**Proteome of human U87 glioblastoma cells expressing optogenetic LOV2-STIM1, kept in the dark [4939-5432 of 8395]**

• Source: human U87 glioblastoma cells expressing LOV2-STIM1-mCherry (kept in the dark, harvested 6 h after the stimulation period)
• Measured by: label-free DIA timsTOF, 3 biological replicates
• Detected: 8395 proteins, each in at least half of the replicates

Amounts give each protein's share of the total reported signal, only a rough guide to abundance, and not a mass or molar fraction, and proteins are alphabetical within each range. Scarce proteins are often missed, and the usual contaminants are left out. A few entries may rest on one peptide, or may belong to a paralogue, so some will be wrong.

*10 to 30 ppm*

| gene | name |
| --- | --- |
| AADAT | Kynurenine/alpha-aminoadipate aminotransferase, mitochondrial |
| AAR2 | Protein AAR2 homolog |
| AARSD1 | Alanyl-tRNA editing protein Aarsd1 |
| ABCB10 | ATP-binding cassette sub-family B member 10, mitochondrial |
| ABCD4 | Lysosomal cobalamin transporter ABCD4 |
| ABCG2 | Broad substrate specificity ATP-binding cassette transporter ABCG2 |
| ACAD11 | Acyl-CoA dehydrogenase family member 11 |
| ADAM12 | Disintegrin and metalloproteinase domain-containing protein 12 |
| ADAM7 | Disintegrin and metalloproteinase domain-containing protein 7 |
| AFAP1 | Actin filament-associated protein 1 |
| AGRN | Agrin |
| AKAP10 | A-kinase anchor protein 10, mitochondrial |
| AKT1 | RAC-alpha serine/threonine-protein kinase |
| ALG12 | Dol-P-Man:Man(7)GlcNAc(2)-PP-Dol alpha-1,6-mannosyltransferase |
| ALOX12 | Polyunsaturated fatty acid lipoxygenase ALOX12 |
| AMDHD2 | N-acetylglucosamine-6-phosphate deacetylase |
| AMPD3 | AMP deaminase 3 |
| ANKMY2 | Ankyrin repeat and MYND domain-containing protein 2 |
| ANKS1A | Ankyrin repeat and SAM domain-containing protein 1A |
| AP4B1 | AP-4 complex subunit beta-1 |
| ARHGAP23 | Rho GTPase-activating protein 23 |
| ARHGAP31 | Rho GTPase-activating protein 31 |
| ARID2 | AT-rich interactive domain-containing protein 2 |
| AS3MT | Arsenite methyltransferase |
| ASB1 | Ankyrin repeat and SOCS box protein 1 |
| ASB15 | Ankyrin repeat and SOCS box protein 15 |
| ATG2A | Autophagy-related protein 2 homolog A |
| ATN1 | Atrophin-1 |
| AVEN | Cell death regulator Aven |
| B4GALT4 | Beta-1,4-galactosyltransferase 4 |
| B4GAT1 | Beta-1,4-glucuronyltransferase 1 |
| BAG4 | BAG family molecular chaperone regulator 4 |
| BAZ2A | Bromodomain adjacent to zinc finger domain protein 2A |
| BBX | HMG box transcription factor BBX |
| BCAS3 | BCAS3 microtubule associated cell migration factor |
| BCAT2 | Branched-chain-amino-acid aminotransferase, mitochondrial |
| BDH2 | Dehydrogenase/reductase SDR family member 6 |
| BDKRB1 | B1 bradykinin receptor |
| BHLHE41 | Class E basic helix-loop-helix protein 41 |
| BLOC1S3 | Biogenesis of lysosome-related organelles complex 1 subunit 3 |
| BNIP3 | BCL2/adenovirus E1B 19 kDa protein-interacting protein 3 |
| BRD1 | Bromodomain-containing protein 1 |
| BRD9 | Bromodomain-containing protein 9 |
| BRMS1 | Breast cancer metastasis-suppressor 1 |
| BSDC1 | BSD domain-containing protein 1 |
| BTBD1 | BTB/POZ domain-containing protein 1 |
| BTN2A1 | Butyrophilin subfamily 2 member A1 |
| BUD13 | BUD13 homolog |
| C7orf25 | UPF0415 protein C7orf25 |
| CAPN5 | Calpain-5 |
| CARD14 | Caspase recruitment domain-containing protein 14 |
| CARMIL1 | F-actin-uncapping protein LRRC16A |
| CARNMT1 | Carnosine N-methyltransferase |
| CASP4 | Caspase-4 |
| CASP7 | Caspase-7 |
| CCDC9B | Coiled-coil domain-containing protein 9B |
| CCNT1 | Cyclin-T1 |
| CD55 | Complement decay-accelerating factor |
| CD81 | CD81 antigen |
| CDC34 | Ubiquitin-conjugating enzyme E2 R1 |
| CDK2AP1 | Cyclin-dependent kinase 2-associated protein 1 |
| CDYL2 | Chromodomain Y-like protein 2 |
| CENPA | Histone H3-like centromeric protein A |
| CENPC | Centromere protein C |
| CEP250 | Centrosome-associated protein CEP250 |
| CEP44 | Centrosomal protein of 44 kDa |
| CHCHD4 | Mitochondrial intermembrane space import and assembly protein 40 |
| CHD3 | Chromodomain-helicase-DNA-binding protein 3 |
| CHKB | Choline/ethanolamine kinase |
| CHML | Rab proteins geranylgeranyltransferase component A 2 |
| CHMP2B | Charged multivesicular body protein 2b |
| CHMP4A | Charged multivesicular body protein 4a |
| CHTF18 | Chromosome transmission fidelity protein 18 homolog |
| CISD3 | CDGSH iron-sulfur domain-containing protein 3, mitochondrial |
| CLCN7 | H(+)/Cl(-) exchange transporter 7 |
| CLK1 | Dual specificity protein kinase CLK1 |
| CLMN | Calmin |
| CLTB | Clathrin light chain B |
| CMC1 | COX assembly mitochondrial protein homolog |
| CMC2 | COX assembly mitochondrial protein 2 homolog |
| CNOT8 | CCR4-NOT transcription complex subunit 8 |
| COL1A1 | Collagen alpha-1(I) chain |
| COMMD2 | COMM domain-containing protein 2 |
| CORO7 | Coronin-7 |
| COX11 | Cytochrome c oxidase assembly protein COX11, mitochondrial |
| CPEB2 | Cytoplasmic polyadenylation element-binding protein 2 |
| CRLF3 | Cytokine receptor-like factor 3 |
| CSNK1D | Casein kinase I isoform delta |
| CSNK1G1 | Casein kinase I isoform gamma-1 |
| CTDP1 | RNA polymerase II subunit A C-terminal domain phosphatase |
| CTSK | Cathepsin K |
| CTU2 | Cytoplasmic tRNA 2-thiolation protein 2 |
| CWF19L2 | CWF19-like protein 2 |
| CYLD | Ubiquitin carboxyl-terminal hydrolase CYLD |
| CYREN | Cell cycle regulator of non-homologous end joining |
| CYTH2 | Cytohesin-2 |
| DAAM1 | Disheveled-associated activator of morphogenesis 1 |
| DBR1 | Lariat debranching enzyme |
| DCAF5 | DDB1- and CUL4-associated factor 5 |
| DCPS | m7GpppX diphosphatase |
| DCUN1D3 | DCN1-like protein 3 |
| DDA1 | DET1- and DDB1-associated protein 1 |
| DDX59 | Probable ATP-dependent RNA helicase DDX59 |
| DECR2 | Peroxisomal 2,4-dienoyl-CoA reductase [(3E)-enoyl-CoA-producing] |
| DENND11 | DENN domain-containing protein 11 |
| DENND2B | DENN domain-containing protein 2B |
| DERPC | Decreased expression in renal and prostate cancer protein |
| DGKA | Diacylglycerol kinase alpha |
| DHDDS | Dehydrodolichyl diphosphate synthase complex subunit DHDDS |
| DHTKD1 | 2-oxoadipate dehydrogenase complex component E1 |
| DHX40 | Probable ATP-dependent RNA helicase DHX40 |
| DLC1 | Rho GTPase-activating protein 7 |
| DNAJB14 | DnaJ homolog subfamily B member 14 |
| DNPH1 | 5-hydroxymethyl-dUMP N-hydrolase |
| DOCK1 | Dedicator of cytokinesis protein 1 |
| DOP1B | Protein DOP1B |
| DPCD | Protein DPCD |
| DPH6 | Diphthine--ammonia ligase |
| DROSHA | Ribonuclease 3 |
| DTWD1 | tRNA-uridine aminocarboxypropyltransferase 1 |
| DYRK1A | Dual specificity tyrosine-phosphorylation-regulated kinase 1A |
| EBF3 | Transcription factor COE3 |
| ECM1 | Extracellular matrix protein 1 |
| ECT2 | Protein ECT2 |
| EFCAB14 | EF-hand calcium-binding domain-containing protein 14 |
| EFR3A | Protein EFR3 homolog A |
| EHBP1 | EH domain-binding protein 1 |
| EIF4EBP1 | Eukaryotic translation initiation factor 4E-binding protein 1 |
| ELF1 | ETS-related transcription factor Elf-1 |
| ELP2 | Elongator complex protein 2 |
| ENO3 | Beta-enolase |
| EPB41 | Protein 4.1 |
| EPM2AIP1 | EPM2A-interacting protein 1 |
| ERCC5 | DNA excision repair protein ERCC-5 |
| ERF | ETS domain-containing transcription factor ERF |
| ESS2 | Splicing factor ESS-2 homolog |
| EVI2B | Protein EVI2B |
| FADD | FAS-associated death domain protein |
| FAM83G | Protein FAM83G |
| FANCD2 | Fanconi anemia group D2 protein |
| FARP1 | FERM, ARHGEF and pleckstrin domain-containing protein 1 |
| FAT1 | Protocadherin Fat 1 |
| FBXO4 | F-box only protein 4 |
| FBXO9 | F-box only protein 9 |
| FCHO2 | F-BAR domain only protein 2 |
| FCHSD1 | F-BAR and double SH3 domains protein 1 |
| FDX1 | Adrenodoxin, mitochondrial |
| FGFR1 | Fibroblast growth factor receptor 1 |
| FHIP2B | FHF complex subunit HOOK-interacting protein 2B |
| FIZ1 | Flt3-interacting zinc finger protein 1 |
| FLYWCH2 | FLYWCH family member 2 |
| FPGT | Fucose-1-phosphate guanylyltransferase |
| FRMD6 | FERM domain-containing protein 6 |
| FUT11 | GDP-fucose protein O-fucosyltransferase 4 |
| FZD6 | Frizzled-6 |
| GALK2 | N-acetylgalactosamine kinase |
| GCAT | 2-amino-3-ketobutyrate coenzyme A ligase, mitochondrial |
| GEM | GTP-binding protein GEM |
| GGT1 | Glutathione hydrolase 1 proenzyme |
| GLTP | Glycolipid transfer protein |
| GMDS | GDP-mannose 4,6 dehydratase |
| GNA12 | Guanine nucleotide-binding protein subunit alpha-12 |
| GNA14 | Guanine nucleotide-binding protein subunit alpha-14 |
| GNB5 | Guanine nucleotide-binding protein subunit beta-5 |
| GNPTG | N-acetylglucosamine-1-phosphotransferase subunit gamma |
| GPATCH8 | G patch domain-containing protein 8 |
| GPS2 | G protein pathway suppressor 2 |
| GRPEL2 | GrpE protein homolog 2, mitochondrial |
| GSTCD | Glutathione S-transferase C-terminal domain-containing protein |
| GTF2B | Transcription initiation factor IIB |
| GTPBP2 | GTP-binding protein 2 |
| GTPBP3 | 5-taurinomethyluridine-[tRNA] synthase subunit GTPB3, mitochondrial |
| HAGH | Hydroxyacylglutathione hydrolase, mitochondrial |
| HAS1 | Hyaluronan synthase 1 |
| HDDC2 | 5'-deoxynucleotidase HDDC2 |
| HEATR6 | HEAT repeat-containing protein 6 |
| HELZ2 | 3'-5' exoribonuclease HELZ2 |
| HERC5 | E3 ISG15--protein ligase HERC5 |
| HJURP | Holliday junction recognition protein |
| HLCS | Biotin--protein ligase |
| HMCES | Abasic site processing protein HMCES |
| HMMR | Hyaluronan mediated motility receptor |
| IDUA | Alpha-L-iduronidase |
| IGSF8 | Immunoglobulin superfamily member 8 |
| IL1RAP | Interleukin-1 receptor accessory protein |
| IL6ST | Interleukin-6 receptor subunit beta |
| INO80C | INO80 complex subunit C |
| INO80E | INO80 complex subunit E |
| INTS14 | Integrator complex subunit 14 |
| INTS7 | Integrator complex subunit 7 |
| IPO13 | Importin-13 |
| IREB2 | Iron-responsive element-binding protein 2 |
| ISY1 | Pre-mRNA-splicing factor ISY1 homolog |
| ITGA1 | Integrin alpha-1 |
| ITPKA | Inositol-trisphosphate 3-kinase A |
| ITSN1 | Intersectin-1 |
| JAK2 | Tyrosine-protein kinase JAK2 |
| JOSD1 | Josephin-1 |
| JUNB | Transcription factor JunB |
| KAT7 | Histone acetyltransferase KAT7 |
| KDM5A | Lysine-specific demethylase 5A |
| KEAP1 | Kelch-like ECH-associated protein 1 |
| KIF14 | Kinesin-like protein KIF14 |
| KIFAP3 | Kinesin-associated protein 3 |
| KLHDC4 | Kelch domain-containing protein 4 |
| KLHL13 | Kelch-like protein 13 |
| KLHL22 | Kelch-like protein 22 |
| KLHL26 | Kelch-like protein 26 |
| KMT2D | Histone-lysine N-methyltransferase 2D |
| KNOP1 | Lysine-rich nucleolar protein 1 |
| KRIT1 | Krev interaction trapped protein 1 |
| L3MBTL2 | Lethal(3)malignant brain tumor-like protein 2 |
| LARP6 | La-related protein 6 |
| LDB1 | LIM domain-binding protein 1 |
| LENG9 | Leukocyte receptor cluster member 9 |
| LIAS | Lipoyl synthase, mitochondrial |
| LPGAT1 | Acyl-CoA:lysophosphatidylglycerol acyltransferase 1 |
| LPIN1 | Phosphatidate phosphatase LPIN1 |
| LTBP1 | Latent-transforming growth factor beta-binding protein 1 |
| LYRM4 | LYR motif-containing protein 4 |
| LYSMD2 | LysM and putative peptidoglycan-binding domain-containing protein 2 |
| MACO1 | Macoilin |
| MACROD1 | ADP-ribose glycohydrolase MACROD1 |
| MADD | MAP kinase-activating death domain protein |
| MANBA | Beta-mannosidase |
| MAPKAP1 | Target of rapamycin complex 2 subunit MAPKAP1 |
| MAX | Protein max |
| MBD4 | Methyl-CpG-binding domain protein 4 |
| MCC | Colorectal mutant cancer protein |
| MCUR1 | Mitochondrial calcium uniporter regulator 1 |
| MED18 | Mediator of RNA polymerase II transcription subunit 18 |
| MED30 | Mediator of RNA polymerase II transcription subunit 30 |
| MEF2D | Myocyte-specific enhancer factor 2D |
| METAP1D | Methionine aminopeptidase 1D, mitochondrial |
| METTL14 | N(6)-adenosine-methyltransferase non-catalytic subunit METTL14 |
| MICU1 | Calcium uptake protein 1, mitochondrial |
| MICU2 | Calcium uptake protein 2, mitochondrial |
| MIER1 | Mesoderm induction early response protein 1 |
| MITD1 | MIT domain-containing protein 1 |
| MLKL | Mixed lineage kinase domain-like protein |
| MMADHC | Cobalamin trafficking protein CblD |
| MON1B | Vacuolar fusion protein MON1 homolog B |
| MPP2 | MAGUK p55 subfamily member 2 |
| MRPL42 | Large ribosomal subunit protein mL42 |
| MSL1 | Male-specific lethal 1 homolog |
| MTM1 | Myotubularin |
| MTMR10 | Myotubularin-related protein 10 |
| MTMR9 | Myotubularin-related protein 9 |
| MTR | Methionine synthase |
| MYLK3 | Myosin light chain kinase 3 |
| MYO19 | Unconventional myosin-XIX |
| MYO1F | Unconventional myosin-If |
| NAB2 | NGFI-A-binding protein 2 |
| NAT9 | Alpha/beta-tubulin-N-acetyltransferase 9 |
| NAXD | ATP-dependent (S)-NAD(P)H-hydrate dehydratase |
| NBR1 | Next to BRCA1 gene 1 protein |
| NDOR1 | NADPH-dependent diflavin oxidoreductase 1 |
| NEXN | Nexilin |
| NFKB2 | Nuclear factor NF-kappa-B p100 subunit |
| NFXL1 | NF-X1-type zinc finger protein NFXL1 |
| NIPSNAP3A | Protein NipSnap homolog 3A |
| NME3 | Nucleoside diphosphate kinase 3 |
| NOMO2 | BOS complex subunit NOMO2 |
| NR3C1 | Glucocorticoid receptor |
| NT5C3B | 7-methylguanosine phosphate-specific 5'-nucleotidase |
| NT5DC3 | 5'-nucleotidase domain-containing protein 3 |
| NTAN1 | Protein N-terminal asparagine amidohydrolase |
| NUBPL | Iron-sulfur cluster transfer protein NUBPL |
| NUDT12 | NAD-capped RNA hydrolase NUDT12 |
| NXT1 | NTF2-related export protein 1 |
| ORC1 | Origin recognition complex subunit 1 |
| ORC2 | Origin recognition complex subunit 2 |
| OSBP2 | Oxysterol-binding protein 2 |
| OXR1 | Oxidation resistance protein 1 |
| OXSM | 3-oxoacyl-[acyl-carrier-protein] synthase, mitochondrial |
| P4HTM | Transmembrane prolyl 4-hydroxylase |
| PAFAH2 | Platelet-activating factor acetylhydrolase 2, cytoplasmic |
| PARP14 | Protein mono-ADP-ribosyltransferase PARP14 |
| PARP9 | Protein mono-ADP-ribosyltransferase PARP9 |
| PARS2 | Probable proline--tRNA ligase, mitochondrial |
| PBX3 | Pre-B-cell leukemia transcription factor 3 |
| PCBD2 | Pterin-4-alpha-carbinolamine dehydratase 2 |
| PCDHGC3 | Protocadherin gamma-C3 |
| PCGF2 | Polycomb group RING finger protein 2 |
| PCTP | Phosphatidylcholine transfer protein |
| PDK3 | [Pyruvate dehydrogenase (acetyl-transferring)] kinase isozyme 3, mitochondrial |
| PDSS1 | All trans-polyprenyl-diphosphate synthase PDSS1 |
| PDXP | Chronophin |
| PEAK1 | Inactive tyrosine-protein kinase PEAK1 |
| PEX13 | Peroxisomal membrane protein PEX13 |
| PEX19 | Peroxisomal biogenesis factor 19 |
| PFKFB4 | 6-phosphofructo-2-kinase/fructose-2,6-bisphosphatase 4 |
| PGK2 | Phosphoglycerate kinase 2 |
| PHAF1 | Phagosome assembly factor 1 |
| PHIP | PH-interacting protein |
| PHKB | Phosphorylase b kinase regulatory subunit beta |
| PHLDA2 | Pleckstrin homology-like domain family A member 2 |
| PHLDB1 | Pleckstrin homology-like domain family B member 1 |
| PHYH | Phytanoyl-CoA dioxygenase, peroxisomal |
| PIK3C2A | Phosphatidylinositol 4-phosphate 3-kinase C2 domain-containing subunit alpha |
| PIR | Pirin |
| PKLR | Pyruvate kinase PKLR |
| PKMYT1 | Membrane-associated tyrosine- and threonine-specific cdc2-inhibitory kinase |
| PKNOX1 | Homeobox protein PKNOX1 |
| PLCD1 | 1-phosphatidylinositol 4,5-bisphosphate phosphodiesterase delta-1 |
| PLCL2 | Inactive phospholipase C-like protein 2 |
| PLEKHA1 | Pleckstrin homology domain-containing family A member 1 |
| PLEKHA5 | Pleckstrin homology domain-containing family A member 5 |
| PLEKHM1 | Pleckstrin homology domain-containing family M member 1 |
| PLEKHM2 | Pleckstrin homology domain-containing family M member 2 |
| PLEKHO2 | Pleckstrin homology domain-containing family O member 2 |
| PLIN2 | Perilipin-2 |
| PLXNA2 | Plexin-A2 |
| PMS1 | PMS1 protein homolog 1 |
| PODXL | Podocalyxin |
| POLA1 | DNA polymerase alpha catalytic subunit |
| POLA2 | DNA polymerase alpha subunit B |
| POLD3 | DNA polymerase delta subunit 3 |
| POLG | DNA polymerase subunit gamma-1 |
| POMGNT2 | Protein O-linked-mannose beta-1,4-N-acetylglucosaminyltransferase 2 |
| POT1 | Protection of telomeres protein 1 |
| PPIP5K2 | Inositol hexakisphosphate and diphosphoinositol-pentakisphosphate kinase 2 |
| PPM1B | Protein phosphatase 1B |
| PPP1R9B | Neurabin-2 |
| PPP2R1B | Serine/threonine-protein phosphatase 2A 65 kDa regulatory subunit A beta isoform |
| PPP4R3B | Serine/threonine-protein phosphatase 4 regulatory subunit 3B |
| PRDM12 | PR domain zinc finger protein 12 |
| PRKACB | cAMP-dependent protein kinase catalytic subunit beta |
| PRPF39 | Pre-mRNA-processing factor 39 |
| PRR14 | Proline-rich protein 14 |
| PRXL2C | Peroxiredoxin-like 2C |
| PTAR1 | Protein prenyltransferase alpha subunit repeat-containing protein 1 |
| PTGR2 | Prostaglandin reductase 2 |
| PTK7 | Inactive tyrosine-protein kinase 7 |
| PTPRE | Receptor-type tyrosine-protein phosphatase epsilon |
| PTPRG | Receptor-type tyrosine-protein phosphatase gamma |
| PTRHD1 | Putative peptidyl-tRNA hydrolase PTRHD1 |
| PUS7 | Pseudouridylate synthase 7 homolog |
| PWWP2A | PWWP domain-containing protein 2A |
| QSOX1 | Sulfhydryl oxidase 1 |
| R3HDM4 | R3H domain-containing protein 4 |
| RAB38 | Ras-related protein Rab-38 |
| RAB43 | Ras-related protein Rab-43 |
| RAD9A | Cell cycle checkpoint control protein RAD9A |
| RALGAPB | Ral GTPase-activating protein subunit beta |
| RBM4 | RNA-binding protein 4 |
| RBMX2 | RNA-binding motif protein, X-linked 2 |
| RETREG2 | Reticulophagy regulator 2 |
| REXO2 | Oligoribonuclease, mitochondrial |
| RFX1 | MHC class II regulatory factor RFX1 |
| RGS3 | Regulator of G-protein signaling 3 |
| RIGI | Antiviral innate immune response receptor RIG-I |
| RINT1 | RAD50-interacting protein 1 |
| RIOK1 | Serine/threonine-protein kinase RIO1 |
| RIOK2 | Serine/threonine-protein kinase RIO2 |
| RMDN2 | Regulator of microtubule dynamics protein 2 |
| RNASEH1 | Ribonuclease H1 |
| RNF113A | E3 ubiquitin-protein ligase RNF113A |
| RNF13 | E3 ubiquitin-protein ligase RNF13 |
| RNF220 | E3 ubiquitin-protein ligase RNF220 |
| RPIA | Ribose-5-phosphate isomerase |
| RPL26L1 | Ribosomal protein uL24-like |
| RRM2B | Ribonucleoside-diphosphate reductase subunit M2 B |
| S100A8 | Protein S100-A8 |
| S100A9 | Protein S100-A9 |
| SAYSD1 | SAYSvFN domain-containing protein 1 |
| SCAF1 | Splicing factor, arginine/serine-rich 19 |
| SCAF11 | Protein SCAF11 |
| SCAMP4 | Secretory carrier-associated membrane protein 4 |
| SDC4 | Syndecan-4 |
| SDHC | Succinate dehydrogenase cytochrome b560 subunit, mitochondrial |
| SEC14L2 | SEC14-like protein 2 |
| SELENOS | Selenoprotein S |
| SERPINB7 | Serpin B7 |
| SEZ6L2 | Seizure 6-like protein 2 |
| SGTB | Small glutamine-rich tetratricopeptide repeat-containing protein beta |
| SH3RF1 | E3 ubiquitin-protein ligase SH3RF1 |
| SIL1 | Nucleotide exchange factor SIL1 |
| SIN3B | Paired amphipathic helix protein Sin3b |
| SIRT5 | NAD-dependent protein deacylase sirtuin-5, mitochondrial |
| SLC25A16 | Solute carrier family 25 member 16 |
| SLC25A36 | Solute carrier family 25 member 36 |
| SLC25A48 | Solute carrier family 25 member 48 |
| SLC35B3 | Adenosine 3'-phospho 5'-phosphosulfate transporter 2 |
| SLC35F6 | Solute carrier family 35 member F6 |
| SLC38A10 | Solute carrier family 38 member 10 |
| SLC7A11 | Cystine/glutamate transporter |
| SLMAP | Sarcolemmal membrane-associated protein |
| SMAD5 | Mothers against decapentaplegic homolog 5 |
| SMARCAD1 | SWI/SNF-related matrix-associated actin-dependent regulator of chromatin subfamily A containing DEAD/H box 1 |
| SMG5 | Nonsense-mediated mRNA decay factor SMG5 |
| SMG7 | Nonsense-mediated mRNA decay factor SMG7 |
| SMIM20 | Small integral membrane protein 20 |
| SMN1 | Survival motor neuron protein |
| SMYD3 | Histone-lysine N-methyltransferase SMYD3 |
| SNAPIN | SNARE-associated protein Snapin |
| SNUPN | Snurportin-1 |
| SNX18 | Sorting nexin-18 |
| SPAG7 | Sperm-associated antigen 7 |
| SPAST | Spastin |
| SPC24 | Kinetochore protein Spc24 |
| SPPL2B | Signal peptide peptidase-like 2B |
| SREK1 | Splicing regulatory glutamine/lysine-rich protein 1 |
| SRXN1 | Sulfiredoxin-1 |
| SSH3 | Protein phosphatase Slingshot homolog 3 |
| SSNA1 | Microtubule nucleation factor SSNA1 |
| ST3GAL1 | CMP-N-acetylneuraminate-beta-galactosamide-alpha-2,3-sialyltransferase 1 |
| STIM2 | Stromal interaction molecule 2 |
| STK17A | Serine/threonine-protein kinase 17A |
| STK38 | Serine/threonine-protein kinase 38 |
| SURF6 | Surfeit locus protein 6 |
| SV2A | Synaptic vesicle glycoprotein 2A |
| TAF2 | Transcription initiation factor TFIID subunit 2 |
| TAF5 | Transcription initiation factor TFIID subunit 5 |
| TANC1 | Protein TANC1 |
| TANC2 | Protein TANC2 |
| TAOK2 | Serine/threonine-protein kinase TAO2 |
| TBCC | Tubulin-specific chaperone C |
| TBPL1 | TATA box-binding protein-like 1 |
| TBX2 | T-box transcription factor TBX2 |
| TCEAL5 | Transcription elongation factor A protein-like 5 |
| TCF20 | Transcription factor 20 |
| TDRD7 | Tudor domain-containing protein 7 |
| TECPR2 | Tectonin beta-propeller repeat-containing protein 2 |
| THAP11 | THAP domain-containing protein 11 |
| TIA1 | Cytotoxic granule associated RNA binding protein TIA1 |
| TJAP1 | Tight junction-associated protein 1 |
| TLK1 | Serine/threonine-protein kinase tousled-like 1 |
| TM7SF3 | Transmembrane 7 superfamily member 3 |
| TMCC3 | Transmembrane and coiled-coil domain protein 3 |
| TMEM131 | Transmembrane protein 131 |
| TMEM163 | Transmembrane protein 163 |
| TMEM259 | Membralin |
| TMEM59 | Transmembrane protein 59 |
| TMEM9B | Transmembrane protein 9B |
| TMUB2 | Transmembrane and ubiquitin-like domain-containing protein 2 |
| TNFRSF10B | Tumor necrosis factor receptor superfamily member 10B |
| TNK2 | Activated CDC42 kinase 1 |
| TNRC6A | Trinucleotide repeat-containing gene 6A protein |
| TNS3 | Tensin-3 |
| TOR3A | Torsin-3A |
| TPCN1 | Two pore channel protein 1 |
| TRAM2 | Translocating chain-associated membrane protein 2 |
| TRAPPC1 | Trafficking protein particle complex subunit 1 |
| TRIM21 | E3 ubiquitin-protein ligase TRIM21 |
| TRMT61A | tRNA (adenine(58)-N(1))-methyltransferase catalytic subunit TRMT61A |
| TROAP | Tastin |
| TRUB1 | Pseudouridylate synthase TRUB1 |
| TSR3 | 18S rRNA aminocarboxypropyltransferase |
| TST | Thiosulfate sulfurtransferase |
| TTK | Dual specificity protein kinase TTK |
| TULP3 | Tubby-related protein 3 |
| TUT1 | Speckle targeted PIP5K1A-regulated poly(A) polymerase |
| TXLNG | Gamma-taxilin |
| UBA7 | Ubiquitin-like modifier-activating enzyme 7 |
| UBASH3B | Ubiquitin-associated and SH3 domain-containing protein B |
| UBE2D1 | Ubiquitin-conjugating enzyme E2 D1 |
| UBE2J1 | Ubiquitin-conjugating enzyme E2 J1 |
| UBL7 | Ubiquitin-like protein 7 |
| UBQLN2 | Ubiquilin-2 |
| UBR1 | E3 ubiquitin-protein ligase UBR1 |
| UCKL1 | Uridine-cytidine kinase-like 1 |
| UNC93B1 | Protein unc-93 homolog B1 |
| URM1 | Ubiquitin-related modifier 1 |
| USF1 | Upstream stimulatory factor 1 |
| USP34 | Ubiquitin carboxyl-terminal hydrolase 34 |
| VAMP2 | Vesicle-associated membrane protein 2 |
| VAV2 | Guanine nucleotide exchange factor VAV2 |
| VPS13A | Intermembrane lipid transfer protein VPS13A |
| WDFY2 | WD repeat and FYVE domain-containing protein 2 |
| WDR35 | WD repeat-containing protein 35 |
| WDR4 | tRNA (guanine-N(7)-)-methyltransferase non-catalytic subunit WDR4 |
| WDR47 | WD repeat-containing protein 47 |
| WDSUB1 | WD repeat, SAM and U-box domain-containing protein 1 |
| WFIKKN2 | WAP, Kazal, immunoglobulin, Kunitz and NTR domain-containing protein 2 |
| WWP2 | NEDD4-like E3 ubiquitin-protein ligase WWP2 |
| XRCC3 | DNA repair protein XRCC3 |
| XYLT2 | Xylosyltransferase 2 |
| YEATS4 | YEATS domain-containing protein 4 |
| YPEL5 | Protein yippee-like 5 |
| ZBTB43 | Zinc finger and BTB domain-containing protein 43 |
| ZC3H18 | Zinc finger CCCH domain-containing protein 18 |
| ZFP36L1 | mRNA decay activator protein ZFP36L1 |
| ZMYM3 | Zinc finger MYM-type protein 3 |
| ZMYM4 | Zinc finger MYM-type protein 4 |
| ZNF148 | Zinc finger protein 148 |
| ZNF217 | Zinc finger protein 217 |
| ZNF22 | Zinc finger protein 22 |
| ZNF280D | Zinc finger protein 280D |
| ZNF346 | Zinc finger protein 346 |
| ZNF428 | Zinc finger protein 428 |
| ZNF629 | Zinc finger protein 629 |
| ZNF830 | Zinc finger protein 830 |
| ZNFX1 | NFX1-type zinc finger-containing protein 1 |